Title: Ubiquitin-like modifier-activating enzyme ATG7 (Atg7) in Rattus norvegicus

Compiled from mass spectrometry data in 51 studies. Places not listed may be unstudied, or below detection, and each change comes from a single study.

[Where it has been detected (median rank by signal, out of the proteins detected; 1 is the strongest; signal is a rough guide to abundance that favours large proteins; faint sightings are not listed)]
INS-1E cells	rank 860 of 10000 (1 study)
NR8383 cells	rank 700 of 3700 (2 studies, 490 to 910)
NR8383 macrophages	rank 550 of 1300 (1 study)
lateral septum	rank 990 of 3800 (1 study)
neurointermediate lobe of pituitary	rank 1500 of 7400 (2 studies, 1200 to 1700)
thymus	rank 1200 of 3800 (1 study)
INS-1 832/13 cells	rank 1500 of 3200 (1 study)
oligodendrocyte precursor cells	rank 1600 of 3400 (1 study)
liver	rank 1700 of 3500 (4 studies, 760 to 3300)
spermatids	rank 1900 of 4200 (1 study)
right atrium	rank 2300 of 5700 (1 study)
left atrium	rank 2300 of 5600 (1 study)
frontal cortex	rank 2400 of 5800 (2 studies, 1600 to 3200)
prostate	rank 2000 of 3900 (1 study)
RCS cells	rank 1900 of 3400 (1 study)
cerebellum molecular layer	rank 2300 of 5100 (1 study)
right ventricle	rank 2400 of 5300 (1 study)
PC12 cells	rank 1800 of 2900 (2 studies, 1000 to 2600)
cerebellar white matter	rank 2400 of 4900 (1 study)
cortical neurons	rank 2300 of 4700 (1 study)
cultured neuronal cells	rank 2800 of 6300 (1 study)
spermatocytes	rank 2300 of 4300 (1 study)
heart primordium	rank 3000 of 7200 (1 study)
hippocampus	rank 2600 of 5200 (6 studies, 1900 to 3600)
spinal cord	rank 2700 of 5500 (4 studies, 2000 to 4000)
primitive heart tube	rank 3100 of 7100 (1 study)
testis	rank 2000 of 2900 (3 studies, 1300 to 2300)
left ventricle	rank 2800 of 5400 (1 study)
brain	rank 2200 of 3300 (4 studies, 1800 to 2400)
medial prefrontal cortex	rank 2700 of 4500 (1 study)
Sertoli cells	rank 2700 of 4400 (1 study)
cerebral cortex	rank 2600 of 3900 (1 study)
lung	rank 3600 of 7600 (2 studies, 3100 to 4200)
kidney tubules	rank 3400 of 5900 (1 study)
kidney	rank 3600 of 6500 (2 studies, 3100 to 4200)
trigeminal ganglion	rank 3200 of 4800 (1 study)
nucleus accumbens	rank 3500 of 5900 (2 studies, 2800 to 4200)
medial amygdala	rank 3100 of 4500 (1 study)
heart	rank 3900 of 6500 (2 studies, 3500 to 4300)
bone marrow mesenchymal stromal cells	rank 4900 of 7300 (1 study)

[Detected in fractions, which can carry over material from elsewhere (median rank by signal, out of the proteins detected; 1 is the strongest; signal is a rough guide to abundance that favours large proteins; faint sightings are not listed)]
INS-1E cells, cytoplasm	rank 440 of 6800 (1 study)
frontal cortex, synaptosomes	rank 1800 of 6700 (1 study)

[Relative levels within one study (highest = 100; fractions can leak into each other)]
testis 100, kidney 61, lung 58, skeletal muscle 48
fractions of INS-1E cells: cytoplasm 100, whole 34, membranes 4, nucleus 3

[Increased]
neonatal rat ventricular myocytes in culture; Tbx18 transduction vs GFP transduction: 1.3x (n=5)
rat PC12 cells (total cell lysate); ATG5 knockout vs wild type: 1.7x (n=3)

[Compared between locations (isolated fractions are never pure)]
Rattus norvegicus INS-1E cells; cytoplasm vs total lysate: 2.2x higher (n=3)
Rattus norvegicus INS-1E cells; membrane fraction vs total lysate: 11x lower (n=3)
Rattus norvegicus INS-1E cells; nucleus vs total lysate: 10x lower (n=3)
Rattus norvegicus; testis vs kidney: 1.7x higher (n=4)